# BT_2053, Biopolymer transporter ExbD, Bacteroides thetaiotaomicron

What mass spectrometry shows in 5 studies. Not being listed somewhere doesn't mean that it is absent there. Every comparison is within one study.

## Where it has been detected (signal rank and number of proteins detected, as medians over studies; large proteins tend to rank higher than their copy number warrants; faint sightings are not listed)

• cultured cells | no. 290 of 1900 (4 studies, 160 to 450)
• cultured cells (Bacteroides thetaiotaomicron with Agathobacter rectalis) | no. 420 of 2000 (1 study)

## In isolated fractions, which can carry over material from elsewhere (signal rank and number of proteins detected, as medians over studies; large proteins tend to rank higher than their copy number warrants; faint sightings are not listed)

• cultured cells, membranes | no. 72 of 3200 (1 study)

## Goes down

• whole cells of Bacteroides thetaiotaomicron VPI-5482 | BT1221 (G6PDH) deletion vs wild type | 1.9x (n=6)